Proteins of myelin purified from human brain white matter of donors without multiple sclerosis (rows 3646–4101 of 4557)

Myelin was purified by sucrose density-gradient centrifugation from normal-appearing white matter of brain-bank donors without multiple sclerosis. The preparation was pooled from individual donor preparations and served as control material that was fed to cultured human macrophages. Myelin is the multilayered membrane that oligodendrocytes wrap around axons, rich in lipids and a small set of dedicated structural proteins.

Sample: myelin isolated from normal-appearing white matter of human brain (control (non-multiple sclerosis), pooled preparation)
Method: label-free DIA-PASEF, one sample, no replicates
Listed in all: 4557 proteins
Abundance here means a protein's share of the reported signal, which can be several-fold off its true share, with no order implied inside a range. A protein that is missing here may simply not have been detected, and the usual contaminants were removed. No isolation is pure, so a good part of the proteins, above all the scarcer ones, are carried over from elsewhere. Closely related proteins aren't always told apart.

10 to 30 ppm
AACS Acetoacetyl-CoA synthetase [Q86V21]
AAMDC Mth938 domain-containing protein [Q9H7C9]
AASS Alpha-aminoadipic semialdehyde synthase, mitochondrial [Q9UDR5]
ABCA6 ATP-binding cassette sub-family A member 6 [Q8N139]
ABCB10 ATP-binding cassette sub-family B member 10, mitochondrial [Q9NRK6]
ABCG4 ATP-binding cassette sub-family G member 4 [Q9H172]
ABL2 Tyrosine-protein kinase ABL2 [P42684]
ABRAXAS2 BRISC complex subunit Abraxas 2 [Q15018]
ACAP2 Arf-GAP with coiled-coil, ANK repeat and PH domain-containing protein 2 [Q15057]
ACBD5 Acyl-CoA-binding domain-containing protein 5 [Q5T8D3]
ACOX3 Peroxisomal acyl-coenzyme A oxidase 3 [O15254]
ACSS1 Acetyl-coenzyme A synthetase 2-like, mitochondrial [Q9NUB1]
ACSS3 Acyl-CoA synthetase short-chain family member 3, mitochondrial [Q9H6R3]
ACY1 Aminoacylase-1 [Q03154]
ADCK1 AarF domain-containing protein kinase 1 [Q86TW2]
ADGRE5 Adhesion G protein-coupled receptor E5 [P48960]
ADPGK ADP-dependent glucokinase [Q9BRR6]
AGA N(4)-(beta-N-acetylglucosaminyl)-L-asparaginase [P20933]
AGAP2 Arf-GAP with GTPase, ANK repeat and PH domain-containing protein 2 [Q99490]
AGL Glycogen debranching enzyme [P35573]
AGRN Agrin [O00468]
AHNAK Neuroblast differentiation-associated protein AHNAK [Q09666]
AIMP2 Aminoacyl tRNA synthase complex-interacting multifunctional protein 2 [Q13155]
AKAP7 A-kinase anchor protein 7 isoform gamma [Q9P0M2]
AKR1C3 Aldo-keto reductase family 1 member C3 [P42330]
ALDH16A1 Aldehyde dehydrogenase family 16 member A1 [Q8IZ83]
ALYREF THO complex subunit 4 [Q86V81]
ANAPC1 Anaphase-promoting complex subunit 1 [Q9H1A4]
ANAPC7 Anaphase-promoting complex subunit 7 [Q9UJX3]
ANKRD27 Ankyrin repeat domain-containing protein 27 [Q96NW4]
APBA1 Amyloid-beta A4 precursor protein-binding family A member 1 [Q02410]
APBB2 Amyloid beta precursor protein binding family B member 2 [Q92870]
ARFIP1 Arfaptin-1 [P53367]
ARHGAP22 Rho GTPase-activating protein 22 [Q7Z5H3]
ARHGEF10L Rho guanine nucleotide exchange factor 10-like protein [Q9HCE6]
ARHGEF11 Rho guanine nucleotide exchange factor 11 [O15085]
ARIH2 E3 ubiquitin-protein ligase ARIH2 [O95376]
ARL10 ADP-ribosylation factor-like protein 10 [Q8N8L6]
ARMT1 Damage-control phosphatase ARMT1 [Q9H993]
ASL Argininosuccinate lyase [P04424]
ASPDH Aspartate dehydrogenase domain-containing protein [A6ND91]
ASPSCR1 Tether containing UBX domain for GLUT4 [Q9BZE9]
ATG16L1 Autophagy-related protein 16-1 [Q676U5]
ATOX1 Copper transport protein ATOX1 [O00244]
ATP2C1 Calcium-transporting ATPase type 2C member 1 [P98194]
ATP6V1F V-type proton ATPase subunit F [Q16864]
ATRN Attractin [O75882]
ATRNL1 Attractin-like protein 1 [Q5VV63]
B3GLCT Beta-1,3-glucosyltransferase [Q6Y288]
BCAT2 Branched-chain-amino-acid aminotransferase, mitochondrial [O15382]
BCL2L2 Bcl-2-like protein 2 [Q92843]
BDH2 Dehydrogenase/reductase SDR family member 6 [Q9BUT1]
BLOC1S2 Biogenesis of lysosome-related organelles complex 1 subunit 2 [Q6QNY1]
BLTP2 Bridge-like lipid transfer protein family member 2 [Q14667]
BMPR2 Bone morphogenetic protein receptor type-2 [Q13873]
C11orf68 UPF0696 protein C11orf68 [Q9H3H3]
C2CD4C C2 calcium-dependent domain-containing protein 4C [Q8TF44]
C4B Complement C4-B [P0C0L5]
CA1 Carbonic anhydrase 1 [P00915]
CACNB1 Voltage-dependent L-type calcium channel subunit beta-1 [Q02641]
CACNG8 Voltage-dependent calcium channel gamma-8 subunit [Q8WXS5]
CADM1 Cell adhesion molecule 1 [Q9BY67]
CADPS2 Calcium-dependent secretion activator 2 [Q86UW7]
CAMSAP1 Calmodulin-regulated spectrin-associated protein 1 [Q5T5Y3]
CAMSAP3 Calmodulin-regulated spectrin-associated protein 3 [Q9P1Y5]
CAPN7 Calpain-7 [Q9Y6W3]
CCDC136 Coiled-coil domain-containing protein 136 [Q96JN2]
CCDC22 Coiled-coil domain-containing protein 22 [O60826]
CCDC25 Coiled-coil domain-containing protein 25 [Q86WR0]
CCDC90B Coiled-coil domain-containing protein 90B, mitochondrial [Q9GZT6]
CCDC91 Coiled-coil domain-containing protein 91 [Q7Z6B0]
CD274 Programmed cell death 1 ligand 1 [Q9NZQ7]
CDC27 Cell division cycle protein 27 homolog [P30260]
CDC37L1 Hsp90 co-chaperone Cdc37-like 1 [Q7L3B6]
CDH11 Cadherin-11 [P55287]
CDH13 Cadherin-13 [P55290]
CERT1 Ceramide transfer protein [Q9Y5P4]
CHI3L1 Chitinase-3-like protein 1 [P36222]
CHM Rab proteins geranylgeranyltransferase component A 1 [P24386]
CHMP1A Charged multivesicular body protein 1a [Q9HD42]
CHMP2B Charged multivesicular body protein 2b [Q9UQN3]
CIAO2B Cytosolic iron-sulfur assembly component 2B [Q9Y3D0]
CIRBP Cold-inducible RNA-binding protein [Q14011]
CIT Citron Rho-interacting kinase [O14578]
CLCN7 H(+)/Cl(-) exchange transporter 7 [P51798]
CLPX ATP-dependent clpX-like chaperone, mitochondrial [O76031]
CLSTN3 Calsyntenin-3 [Q9BQT9]
CLUH Clustered mitochondria protein homolog [O75153]
CMBL Carboxymethylenebutenolidase homolog [Q96DG6]
COL4A1 Collagen alpha-1(IV) chain [P02462]
COLGALT1 Procollagen galactosyltransferase 1 [Q8NBJ5]
COMMD8 COMM domain-containing protein 8 [Q9NX08]
COMTD1 Catechol O-methyltransferase domain-containing protein 1 [Q86VU5]
COPS7A COP9 signalosome complex subunit 7a [Q9UBW8]
COPS7B COP9 signalosome complex subunit 7b [Q9H9Q2]
COX15 Heme A synthase COX15 [Q7KZN9]
CPOX Oxygen-dependent coproporphyrinogen-III oxidase, mitochondrial [P36551]
CRYBG3 Very large A-kinase anchor protein [Q68DQ2]
CTBP1 C-terminal-binding protein 1 [Q13363]
CTDNEP1 CTD nuclear envelope phosphatase 1 [O95476]
CUL4A Cullin-4A [Q13619]
CUTA Protein CutA [O60888]
DAGLB Diacylglycerol lipase-beta [Q8NCG7]
DAPK3 Death-associated protein kinase 3 [O43293]
DEPDC5 GATOR1 complex protein DEPDC5 [O75140]
DFFA DNA fragmentation factor subunit alpha [O00273]
DGUOK Deoxyguanosine kinase, mitochondrial [Q16854]
DHX15 ATP-dependent RNA helicase DHX15 [O43143]
DHX36 ATP-dependent DNA/RNA helicase DHX36 [Q9H2U1]
DIAPH1 Protein diaphanous homolog 1 [O60610]
DICER1 Endoribonuclease Dicer [Q9UPY3]
DIP2A Disco-interacting protein 2 homolog A [Q14689]
DIXDC1 Dixin [Q155Q3]
DNAJC16 DnaJ homolog subfamily C member 16 [Q9Y2G8]
DNASE1L1 Deoxyribonuclease-1-like 1 [P49184]
DNPEP Aspartyl aminopeptidase [Q9ULA0]
DPM3 Dolichol-phosphate mannosyltransferase subunit 3 [Q9P2X0]
EDC4 Enhancer of mRNA-decapping protein 4 [Q6P2E9]
EGLN1 Egl nine homolog 1 [Q9GZT9]
EHBP1 EH domain-binding protein 1 [Q8NDI1]
EIF2AK4 eIF-2-alpha kinase GCN2 [Q9P2K8]
EIF2B4 Translation initiation factor eIF2B subunit delta [Q9UI10]
EIF2D Eukaryotic translation initiation factor 2D [P41214]
EIF3F Eukaryotic translation initiation factor 3 subunit F [O00303]
EIF3J Eukaryotic translation initiation factor 3 subunit J [O75822]
EIF4G3 Eukaryotic translation initiation factor 4 gamma 3 [O43432]
ELP6 Elongator complex protein 6 [Q0PNE2]
EML2 Echinoderm microtubule-associated protein-like 2 [O95834]
ENPP5 Ectonucleotide pyrophosphatase/phosphodiesterase family member 5 [Q9UJA9]
ENTPD2 Ectonucleoside triphosphate diphosphohydrolase 2 [Q9Y5L3]
EPHX2 Bifunctional epoxide hydrolase 2 [P34913]
EPHX4 Epoxide hydrolase 4 [Q8IUS5]
ERLIN1 Erlin-1 [O75477]
EVL Ena/VASP-like protein [Q9UI08]
FAM107B Protein FAM107B [Q9H098]
FAM120A Constitutive coactivator of PPAR-gamma-like protein 1 [Q9NZB2]
FAM91A1 Protein FAM91A1 [Q658Y4]
FAM98B Protein FAM98B [Q52LJ0]
FARP1 FERM, ARHGEF and pleckstrin domain-containing protein 1 [Q9Y4F1]
FBXO3 F-box only protein 3 [Q9UK99]
FBXW11 F-box/WD repeat-containing protein 11 [Q9UKB1]
FDFT1 Squalene synthase [P37268]
FER Tyrosine-protein kinase Fer [P16591]
FGB Fibrinogen beta chain [P02675]
FGF12 Fibroblast growth factor 12 [P61328]
FHIP2A FHF complex subunit HOOK interacting protein 2A [Q5W0V3]
FKBP1A Peptidyl-prolyl cis-trans isomerase FKBP1A [P62942]
FKBP5 Peptidyl-prolyl cis-trans isomerase FKBP5 [Q13451]
FMN2 Formin-2 [Q9NZ56]
FOXRED1 FAD-dependent oxidoreductase domain-containing protein 1 [Q96CU9]
FPGT Fucose-1-phosphate guanylyltransferase [O14772]
FYCO1 FYVE and coiled-coil domain-containing protein 1 [Q9BQS8]
GAB2 GRB2-associated-binding protein 2 [Q9UQC2]
GABBR2 Gamma-aminobutyric acid type B receptor subunit 2 [O75899]
GAN Gigaxonin [Q9H2C0]
GATB Glutamyl-tRNA(Gln) amidotransferase subunit B, mitochondrial [O75879]
GDAP2 Ganglioside-induced differentiation-associated protein 2 [Q9NXN4]
GDPGP1 GDP-D-glucose phosphorylase 1 [Q6ZNW5]
GGA1 ADP-ribosylation factor-binding protein GGA1 [Q9UJY5]
GGPS1 Geranylgeranyl pyrophosphate synthase [O95749]
GHDC GH3 domain-containing protein [Q8N2G8]
GLDN Gliomedin [Q6ZMI3]
GLG1 Golgi apparatus protein 1 [Q92896]
GNAL Guanine nucleotide-binding protein G(olf) subunit alpha [P38405]
GNB1L Guanine nucleotide-binding protein subunit beta-like protein 1 [Q9BYB4]
GNG10 Guanine nucleotide-binding protein G(I)/G(S)/G(O) subunit gamma-10 [P50151]
GNS N-acetylglucosamine-6-sulfatase [P15586]
GOSR2 Golgi SNAP receptor complex member 2 [O14653]
GPCPD1 Glycerophosphocholine phosphodiesterase GPCPD1 [Q9NPB8]
GPR158 Metabotropic glycine receptor [Q5T848]
GRIA3 Glutamate receptor 3 [P42263]
GRM2 Metabotropic glutamate receptor 2 [Q14416]
GSTT2/GSTT2B Glutathione S-transferase theta-2 [P0CG29]
GTF2I General transcription factor II-I [P78347]
GTPBP10 GTP-binding protein 10 [A4D1E9]
GTPBP6 Putative GTP-binding protein 6 [O43824]
GYS1 Glycogen [starch] synthase, muscle [P13807]
HAGHL Hydroxyacylglutathione hydrolase-like protein [Q6PII5]
HDAC5 Histone deacetylase 5 [Q9UQL6]
HDDC2 5'-deoxynucleotidase HDDC2 [Q7Z4H3]
HDGF Hepatoma-derived growth factor [P51858]
HDGFL3 Hepatoma-derived growth factor-related protein 3 [Q9Y3E1]
HDHD3 Haloacid dehalogenase-like hydrolase domain-containing protein 3 [Q9BSH5]
HDHD5 Haloacid dehalogenase-like hydrolase domain-containing 5 [Q9BXW7]
HEATR5B HEAT repeat-containing protein 5B [Q9P2D3]
HECW1 E3 ubiquitin-protein ligase HECW1 [Q76N89]
HERC2 E3 ubiquitin-protein ligase HERC2 [O95714]
HHATL Protein-cysteine N-palmitoyltransferase HHAT-like protein [Q9HCP6]
HLA-B HLA class I histocompatibility antigen, B alpha chain [P01889]
HLA-DRA HLA class II histocompatibility antigen, DR alpha chain [P01903]
HMGB2 High mobility group protein B2 [P26583]
HSPG2 Basement membrane-specific heparan sulfate proteoglycan core protein [P98160]
HYI Putative hydroxypyruvate isomerase [Q5T013]
IARS1 Isoleucine--tRNA ligase, cytoplasmic [P41252]
IBA57 Iron-sulfur cluster assembly factor IBA57, mitochondrial [Q5T440]
ICAM1 Intercellular adhesion molecule 1 [P05362]
IDE Insulin-degrading enzyme [P14735]
IFIT2 Interferon-induced protein with tetratricopeptide repeats 2 [P09913]
IGSF1 Immunoglobulin superfamily member 1 [Q8N6C5]
IP6K1 Inositol hexakisphosphate kinase 1 [Q92551]
IPO11 Importin-11 [Q9UI26]
IRS2 Insulin receptor substrate 2 [Q9Y4H2]
ITGA6 Integrin alpha-6 [P23229]
ITGB5 Integrin beta-5 [P18084]
IVNS1ABP Influenza virus NS1A-binding protein [Q9Y6Y0]
KALRN Kalirin [O60229]
KANK1 KN motif and ankyrin repeat domain-containing protein 1 [Q14678]
KBTBD2 Kelch repeat and BTB domain-containing protein 2 [Q8IY47]
KBTBD3 Kelch repeat and BTB domain-containing protein 3 [Q8NAB2]
KCNC1 Voltage-gated potassium channel KCNC1 [P48547]
KCNC2 Voltage-gated potassium channel KCNC2 [Q96PR1]
KCNK4 Potassium channel subfamily K member 4 [Q9NYG8]
KCNMB4 Calcium-activated potassium channel subunit beta-4 [Q86W47]
KCNQ2 Potassium voltage-gated channel subfamily KQT member 2 [O43526]
KIF13B Kinesin-like protein KIF13B [Q9NQT8]
KIF21B Kinesin-like protein KIF21B [O75037]
KLC4 Kinesin light chain 4 [Q9NSK0]
KPNA4 Importin subunit alpha-3 [O00629]
KRIT1 Krev interaction trapped protein 1 [O00522]
KSR1 Kinase suppressor of Ras 1 [Q8IVT5]
LACC1 Purine nucleoside phosphorylase LACC1 [Q8IV20]
LACTB Serine beta-lactamase-like protein LACTB, mitochondrial [P83111]
LACTB2 Endoribonuclease LACTB2 [Q53H82]
LINGO1 Leucine-rich repeat and immunoglobulin-like domain-containing nogo receptor-interacting protein 1 [Q96FE5]
LIPA Lysosomal acid lipase/cholesteryl ester hydrolase [P38571]
LMCD1 LIM and cysteine-rich domains protein 1 [Q9NZU5]
LRRC20 Leucine-rich repeat-containing protein 20 [Q8TCA0]
LRRC8C Volume-regulated anion channel subunit LRRC8C [Q8TDW0]
LTF Lactotransferrin [P02788]
MAGI2 Membrane-associated guanylate kinase, WW and PDZ domain-containing protein 2 [Q86UL8]
MAGT1 Dolichyl-diphosphooligosaccharide--protein glycosyltransferase subunit MAGT1 [Q9H0U3]
MAN2B1 Lysosomal alpha-mannosidase [O00754]
MAP2 Microtubule-associated protein 2 [P11137]
MAP3K12 Mitogen-activated protein kinase kinase kinase 12 [Q12852]
MAP3K4 Mitogen-activated protein kinase kinase kinase 4 [Q9Y6R4]
MAP4K5 Mitogen-activated protein kinase kinase kinase kinase 5 [Q9Y4K4]
MATR3 Matrin-3 [P43243]
MCTP1 Multiple C2 and transmembrane domain-containing protein 1 [Q6DN14]
METTL26 Methyltransferase-like 26 [Q96S19]
MFGE8 Lactadherin [Q08431]
Mgu Uroporphyrinogen-III synthase [P10746]
MIA3 Transport and Golgi organization protein 1 homolog [Q5JRA6]
MIGA1 Mitoguardin 1 [Q8NAN2]
MINDY3 Ubiquitin carboxyl-terminal hydrolase MINDY-3 [Q9H8M7]
MKRN1 E3 ubiquitin-protein ligase makorin-1 [Q9UHC7]
MRI1 Methylthioribose-1-phosphate isomerase [Q9BV20]
MRM3 rRNA methyltransferase 3, mitochondrial [Q9HC36]
MRPL46 Large ribosomal subunit protein mL46 [Q9H2W6]
MRPS14 Small ribosomal subunit protein uS14m [O60783]
MRPS35 Small ribosomal subunit protein mS35 [P82673]
MRPS7 Small ribosomal subunit protein uS7m [Q9Y2R9]
MRS2 Magnesium transporter MRS2 homolog, mitochondrial [Q9HD23]
MTHFR Methylenetetrahydrofolate reductase (NADPH) [P42898]
MTIF2 Translation initiation factor IF-2, mitochondrial [P46199]
MTMR12 Myotubularin-related protein 12 [Q9C0I1]
MUL1 Mitochondrial ubiquitin ligase activator of NFKB 1 [Q969V5]
MYG1 MYG1 exonuclease [Q9HB07]
MYL6B Myosin light chain 6B [P14649]
MYO10 Unconventional myosin-X [Q9HD67]
MYO9A Unconventional myosin-IXa [B2RTY4]
NADSYN1 Glutamine-dependent NAD(+) synthetase [Q6IA69]
NAGLU Alpha-N-acetylglucosaminidase [P54802]
NBR1 Next to BRCA1 gene 1 protein [Q14596]
NDUFAF6 NADH dehydrogenase (ubiquinone) complex I, assembly factor 6 [Q330K2]
NEBL Nebulette [O76041]
NHLRC2 NHL repeat-containing protein 2 [Q8NBF2]
NOTCH1 Neurogenic locus notch homolog protein 1 [P46531]
NPEPL1 Probable aminopeptidase NPEPL1 [Q8NDH3]
NPRL3 GATOR1 complex protein NPRL3 [Q12980]
NQO2 Ribosyldihydronicotinamide dehydrogenase [quinone] [P16083]
NSUN2 RNA cytosine C(5)-methyltransferase NSUN2 [Q08J23]
NUB1 NEDD8 ultimate buster 1 [Q9Y5A7]
NUBP2 Cytosolic Fe-S cluster assembly factor NUBP2 [Q9Y5Y2]
NUDCD1 NudC domain-containing protein 1 [Q96RS6]
NUDT1 Oxidized purine nucleoside triphosphate hydrolase [P36639]
NUDT16 U8 snoRNA-decapping enzyme [Q96DE0]
NUDT9 ADP-ribose pyrophosphatase, mitochondrial [Q9BW91]
OLFM1 Noelin [Q99784]
OSBPL10 Oxysterol-binding protein-related protein 10 [Q9BXB5]
OSBPL11 Oxysterol-binding protein-related protein 11 [Q9BXB4]
OSCP1 Protein OSCP1 [Q8WVF1]
OSGEP tRNA N6-adenosine threonylcarbamoyltransferase [Q9NPF4]
PCBP4 Poly(rC)-binding protein 4 [P57723]
PCNP PEST proteolytic signal-containing nuclear protein [Q8WW12]
PDE2A cGMP-dependent 3',5'-cyclic phosphodiesterase [O00408]
PDIA2 Protein disulfide-isomerase A2 [Q13087]
PDXDC1 Pyridoxal-dependent decarboxylase domain-containing protein 1 [Q6P996]
PEAK1 Inactive tyrosine-protein kinase PEAK1 [Q9H792]
PEX19 Peroxisomal biogenesis factor 19 [P40855]
PEX5 Peroxisomal targeting signal 1 receptor [P50542]
PFDN4 Prefoldin subunit 4 [Q9NQP4]
PFDN5 Prefoldin subunit 5 [Q99471]
PIK3CB Phosphatidylinositol 4,5-bisphosphate 3-kinase catalytic subunit beta isoform [P42338]
PIP5KL1 Phosphatidylinositol 4-phosphate 5-kinase-like protein 1 [Q5T9C9]
PLA2G6 85/88 kDa calcium-independent phospholipase A2 [O60733]
PLEKHG3 Pleckstrin homology domain-containing family G member 3 [A1L390]
PLEKHO2 Pleckstrin homology domain-containing family O member 2 [Q8TD55]
PLXND1 Plexin-D1 [Q9Y4D7]
POLR1C DNA-directed RNA polymerases I and III subunit RPAC1 [O15160]
PORCN Protein-serine O-palmitoleoyltransferase porcupine [Q9H237]
PPFIA4 Liprin-alpha-4 [O75335]
PPIP5K2 Inositol hexakisphosphate and diphosphoinositol-pentakisphosphate kinase 2 [O43314]
PPP1R3F Protein phosphatase 1 regulatory subunit 3F [Q6ZSY5]
PPP2R2B Serine/threonine-protein phosphatase 2A 55 kDa regulatory subunit B beta isoform [Q00005]
PPP2R5C Serine/threonine-protein phosphatase 2A 56 kDa regulatory subunit gamma isoform [Q13362]
PPP6R1 Serine/threonine-protein phosphatase 6 regulatory subunit 1 [Q9UPN7]
PRKCZ Protein kinase C zeta type [Q05513]
PRMT3 Protein arginine N-methyltransferase 3 [O60678]
PRR5L Proline-rich protein 5-like [Q6MZQ0]
PSIP1 PC4 and SFRS1-interacting protein [O75475]
PSMA2 Proteasome subunit alpha type-2 [P25787]
PTP4A2 Protein tyrosine phosphatase type IVA 2 [Q12974]
PTPMT1 Phosphatidylglycerophosphatase and protein-tyrosine phosphatase 1 [Q8WUK0]
PTPN9 Tyrosine-protein phosphatase non-receptor type 9 [P43378]
PTPRN Receptor-type tyrosine-protein phosphatase-like N [Q16849]
PYCR3 Pyrroline-5-carboxylate reductase 3 [Q53H96]
QARS1 Glutamine--tRNA ligase [P47897]
QRSL1 Glutamyl-tRNA(Gln) amidotransferase subunit A, mitochondrial [Q9H0R6]
RAB30 Ras-related protein Rab-30 [Q15771]
RABGGTA Geranylgeranyl transferase type-2 subunit alpha [Q92696]
RABL6 Rab-like protein 6 [Q3YEC7]
RANBP1 Ran-specific GTPase-activating protein [P43487]
RAP2C Ras-related protein Rap-2c [Q9Y3L5]
RAPGEF6 Rap guanine nucleotide exchange factor 6 [Q8TEU7]
RASAL2 Ras GTPase-activating protein nGAP [Q9UJF2]
RASGRF1 Ras-specific guanine nucleotide-releasing factor 1 [Q13972]
RBCK1 RanBP-type and C3HC4-type zinc finger-containing protein 1 [Q9BYM8]
RBM4B RNA-binding protein 4B [Q9BQ04]
RBSN Rabenosyn-5 [Q9H1K0]
REEP3 Receptor expression-enhancing protein 3 [Q6NUK4]
RFK Riboflavin kinase [Q969G6]
RICTOR Rapamycin-insensitive companion of mTOR [Q6R327]
RIN1 Ras and Rab interactor 1 [Q13671]
RIPOR1 Rho family-interacting cell polarization regulator 1 [Q6ZS17]
RNF130 E3 ubiquitin-protein ligase RNF130 [Q86XS8]
RPA1 Replication protein A 70 kDa DNA-binding subunit [P27694]
RPL26 Large ribosomal subunit protein uL24 [P61254]
S100A16 Protein S100-A16 [Q96FQ6]
SAE1 SUMO-activating enzyme subunit 1 [Q9UBE0]
SCO2 Protein SCO2 homolog, mitochondrial [O43819]
SEC23B Protein transport protein Sec23B [Q15437]
SEC24A Protein transport protein Sec24A [O95486]
SEC61B Protein transport protein Sec61 subunit beta [P60468]
SEC61G Protein transport protein Sec61 subunit gamma [P60059]
SEL1L Protein sel-1 homolog 1 [Q9UBV2]
SEMA3B Semaphorin-3B [Q13214]
SEMA6A Semaphorin-6A [Q9H2E6]
SERBP1 SERPINE1 mRNA-binding protein 1 [Q8NC51]
SETD3 Actin-histidine N-methyltransferase [Q86TU7]
SF3B5 Splicing factor 3B subunit 5 [Q9BWJ5]
SGCD Delta-sarcoglycan [Q92629]
SGIP1 SH3-containing GRB2-like protein 3-interacting protein 1 [Q9BQI5]
SGSM1 Small G protein signaling modulator 1 [Q2NKQ1]
SH2B1 SH2B adapter protein 1 [Q9NRF2]
SH3KBP1 SH3 domain-containing kinase-binding protein 1 [Q96B97]
SH3PXD2A SH3 and PX domain-containing protein 2A [Q5TCZ1]
SHOC2 Leucine-rich repeat protein SHOC-2 [Q9UQ13]
SHROOM1 Protein Shroom1 [Q2M3G4]
SIK2 Serine/threonine-protein kinase SIK2 [Q9H0K1]
SIRT3 NAD-dependent protein deacetylase sirtuin-3, mitochondrial [Q9NTG7]
SLC12A5 Solute carrier family 12 member 5 [Q9H2X9]
SLC17A5 Sialin [Q9NRA2]
SLC22A23 Solute carrier family 22 member 23 [A1A5C7]
SLC25A18 Mitochondrial glutamate carrier 2 [Q9H1K4]
SLC25A44 Solute carrier family 25 member 44 [Q96H78]
SLC2A6 Solute carrier family 2, facilitated glucose transporter member 6 [Q9UGQ3]
SLC38A2 Sodium-coupled neutral amino acid symporter 2 [Q96QD8]
SLC41A3 Solute carrier family 41 member 3 [Q96GZ6]
SLC4A8 Electroneutral sodium bicarbonate exchanger 1 [Q2Y0W8]
SLIRP SRA stem-loop-interacting RNA-binding protein, mitochondrial [Q9GZT3]
SLMAP Sarcolemmal membrane-associated protein [Q14BN4]
SMAD4 Mothers against decapentaplegic homolog 4 [Q13485]
SMG1 Serine/threonine-protein kinase SMG1 [Q96Q15]
SNRK SNF-related serine/threonine-protein kinase [Q9NRH2]
SNRNP200 U5 small nuclear ribonucleoprotein 200 kDa helicase [O75643]
SNRPA U1 small nuclear ribonucleoprotein A [P09012]
SNRPD1 Small nuclear ribonucleoprotein Sm D1 [P62314]
SNX16 Sorting nexin-16 [P57768]
SNX7 Sorting nexin-7 [Q9UNH6]
SPARCL1 SPARC-like protein 1 [Q14515]
SPOCK1 Testican-1 [Q08629]
SPOCK3 Testican-3 [Q9BQ16]
SRGAP2 SLIT-ROBO Rho GTPase-activating protein 2 [O75044]
SSH3 Protein phosphatase Slingshot homolog 3 [Q8TE77]
STARD3 StAR-related lipid transfer protein 3 [Q14849]
STARD7 StAR-related lipid transfer protein 7, mitochondrial [Q9NQZ5]
STAU1 Double-stranded RNA-binding protein Staufen homolog 1 [O95793]
STK3 Serine/threonine-protein kinase 3 [Q13188]
STMN3 Stathmin-3 [Q9NZ72]
STRADA STE20-related kinase adapter protein alpha [Q7RTN6]
STX10 Syntaxin-10 [O60499]
SUN2 SUN domain-containing protein 2 [Q9UH99]
SUSD2 Sushi domain-containing protein 2 [Q9UGT4]
SYAP1 Synapse-associated protein 1 [Q96A49]
SYT5 Synaptotagmin-5 [O00445]
SYTL2 Synaptotagmin-like protein 2 [Q9HCH5]
SYVN1 E3 ubiquitin-protein ligase synoviolin [Q86TM6]
SZT2 KICSTOR complex protein SZT2 [Q5T011]
TAPT1 Transmembrane anterior posterior transformation protein 1 homolog [Q6NXT6]
TARS3 Threonine--tRNA ligase 2, cytoplasmic [A2RTX5]
TATDN1 Deoxyribonuclease TATDN1 [Q6P1N9]
TBC1D12 TBC1 domain family member 12 [O60347]
TBC1D4 TBC1 domain family member 4 [O60343]
TBC1D5 TBC1 domain family member 5 [Q92609]
TCEANC2 Transcription elongation factor A N-terminal and central domain-containing protein 2 [Q96MN5]
TFRC Transferrin receptor protein 1 [P02786]
TGM2 Protein-glutamine gamma-glutamyltransferase 2 [P21980]
TIAM1 Rho guanine nucleotide exchange factor TIAM1 [Q13009]
TLCD4 TLC domain-containing protein 4 [Q96MV1]
TMBIM1 Protein lifeguard 3 [Q969X1]
TMC7 Transmembrane channel-like protein 7 [Q7Z402]
TMEM259 Membralin [Q4ZIN3]
TMEM63B Mechanosensitive cation channel TMEM63B [Q5T3F8]
TMEM87A Transmembrane protein 87A [Q8NBN3]
TMOD1 Tropomodulin-1 [P28289]
TMPO Lamina-associated polypeptide 2, isoform alpha [P42166]
TMPPE Transmembrane protein with metallophosphoesterase domain [Q6ZT21]
TPRN Taperin [Q4KMQ1]
TRAF6 TNF receptor-associated factor 6 [Q9Y4K3]
TRAPPC8 Trafficking protein particle complex subunit 8 [Q9Y2L5]
TRIM47 E3 ubiquitin-protein ligase TRIM47 [Q96LD4]
TRMT10C tRNA methyltransferase 10 homolog C [Q7L0Y3]
TRMT112 Multifunctional methyltransferase subunit TRM112-like protein [Q9UI30]
TRPM2 Transient receptor potential cation channel subfamily M member 2 [O94759]
TRPT1 tRNA 2'-phosphotransferase 1 [Q86TN4]
TTC39C Tetratricopeptide repeat protein 39C [Q8N584]
TTR Transthyretin [P02766]
TTYH1 Protein tweety homolog 1 [Q9H313]
TUBGCP4 Gamma-tubulin complex component 4 [Q9UGJ1]
TXNDC12 Thioredoxin domain-containing protein 12 [O95881]
UBE2Z Ubiquitin-conjugating enzyme E2 Z [Q9H832]
UBQLN2 Ubiquilin-2 [Q9UHD9]
USE1 Vesicle transport protein USE1 [Q9NZ43]
USP10 Ubiquitin carboxyl-terminal hydrolase 10 [Q14694]
USP24 Ubiquitin carboxyl-terminal hydrolase 24 [Q9UPU5]
USP46 Ubiquitin carboxyl-terminal hydrolase 46 [P62068]
VCL Vinculin [P18206]
VMA21 Vacuolar ATPase assembly integral membrane protein VMA21 [Q3ZAQ7]
VPS25 Vacuolar protein-sorting-associated protein 25 [Q9BRG1]
VPS37A Vacuolar protein sorting-associated protein 37A [Q8NEZ2]
VPS9D1 VPS9 domain-containing protein 1 [Q9Y2B5]
VSTM4 V-set and transmembrane domain-containing protein 4 [Q8IW00]
VWA5A von Willebrand factor A domain-containing protein 5A [O00534]
WASF3 Actin-binding protein WASF3 [Q9UPY6]
WFS1 Wolframin [O76024]
XPNPEP3 Xaa-Pro aminopeptidase 3 [Q9NQH7]
YIF1A Protein YIF1A [O95070]
YIF1B Protein YIF1B [Q5BJH7]
YTHDF1 YTH domain-containing family protein 1 [Q9BYJ9]
ZC3H15 Zinc finger CCCH domain-containing protein 15 [Q8WU90]
ZDHHC20 Palmitoyltransferase ZDHHC20 [Q5W0Z9]
ZER1 Protein zer-1 homolog [Q7Z7L7]
ZFYVE27 Protrudin [Q5T4F4]
ZNFX1 NFX1-type zinc finger-containing protein 1 [Q9P2E3]
ZSWIM8 Zinc finger SWIM domain-containing protein 8 [A7E2V4]
ZW10 Centromere/kinetochore protein zw10 homolog [O43264]